== Staphylococcus aureus scrB Sucrose-6-phosphate hydrolase ==

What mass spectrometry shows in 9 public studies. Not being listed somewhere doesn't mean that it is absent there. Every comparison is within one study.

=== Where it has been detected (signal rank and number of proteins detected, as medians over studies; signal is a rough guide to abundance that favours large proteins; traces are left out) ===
• cultured cells  rank 500 of 1400 (9 studies, middle half 410 to 580)

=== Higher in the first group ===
• Staphylococcus aureus USA300 JE2 cultures in BHI broth | cefazolin (16 µg/mL) vs untreated | 1.8× (n=3)
• Staphylococcus aureus JE2 (MRSA) cultures grown on agar | growth on bovine serum vs growth on BHI | 1.5× (n=5)
• Staphylococcus aureus JE2 (MRSA) cultures grown on agar | growth in milk vs growth on BHI | 1.7× (n=5)

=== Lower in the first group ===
• secreted proteins from Staphylococcus aureus USA300 LAC cultures grown in TSB | 6 h vs 3 h of growth | 4.3× (n=4)
• secreted proteins from Staphylococcus aureus USA300 LAC cultures grown in TSB | 16 h vs 3 h of growth | 2.9× (n=4)